ADP-ribosylation factor-like protein 3 (ARL3) in Saccharomyces cerevisiae [Q02804]

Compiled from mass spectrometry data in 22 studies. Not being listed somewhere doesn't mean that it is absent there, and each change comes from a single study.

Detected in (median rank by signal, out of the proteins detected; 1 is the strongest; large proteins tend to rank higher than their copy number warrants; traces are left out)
- cultured cells — rank 2300 of 3900 (20 studies, middle half 2100 to 2500)

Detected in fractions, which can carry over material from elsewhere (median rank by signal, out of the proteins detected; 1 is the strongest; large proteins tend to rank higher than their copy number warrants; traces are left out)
- cultured cells, 12,000 g pellet — rank 1000 of 3600 (1 study)

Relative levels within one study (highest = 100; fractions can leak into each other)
- fractions of cultured cells: 12,000 g pellet 100, 24,000 g pellet 73, 6,000 g pellet 59, 3,000 g pellet 34, down to cytosol 3

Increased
- Saccharomyces cerevisiae W303-derived yeast cells; atg13 deletion vs wild type, both under nitrogen starvation: 1.9-fold (n=3)